== Metabolite changes in Plasmodium falciparum-infected red blood cells treated with MMV030084 ==

Human red blood cells infected with trophozoite-stage Plasmodium falciparum 3D7 were enriched magnetically and treated for 2.5 hours with MMV030084 at ten times its growth-inhibitory concentration, then compared with untreated infected cells. MMV030084 is an antimalarial compound that inhibits the parasite's cGMP-dependent protein kinase (PKG). Extracts were analysed by reversed-phase LC-MS in negative ion mode.

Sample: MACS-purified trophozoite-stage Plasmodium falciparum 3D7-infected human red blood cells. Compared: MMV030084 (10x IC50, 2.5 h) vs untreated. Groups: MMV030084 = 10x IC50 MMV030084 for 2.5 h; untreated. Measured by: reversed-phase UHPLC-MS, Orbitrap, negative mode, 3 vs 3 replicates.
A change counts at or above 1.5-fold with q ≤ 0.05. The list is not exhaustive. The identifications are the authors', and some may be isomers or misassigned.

Of 143 compounds tested, 2 were higher and 1 lower in “MMV030084” than in “untreated”.

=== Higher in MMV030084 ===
Pro-Glu-Glu-Lys: 1.6x, 3/3 agree; Ser-Ile-Asp: 1.5x, 3/3 agree.

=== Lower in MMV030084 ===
Dihydroxyacetone phosphate: 1.8x, 3/3 agree.

Pro-Glu-Glu-Lys matches the N-terminal stretch of the haemoglobin beta chain and is a product of the parasite's haemoglobin digestion. The few changes are modest in size.